A0A0R0GFI8 – E1 ubiquitin-activating enzyme, Glycine max

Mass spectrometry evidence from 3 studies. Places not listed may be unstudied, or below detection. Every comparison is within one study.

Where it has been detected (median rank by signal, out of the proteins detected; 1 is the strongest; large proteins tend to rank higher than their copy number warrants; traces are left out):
leaf — #1100 of 7200 (1 study)
alternative protein food — #960 of 4300 (1 study)
seed — #2000 of 3500 (1 study)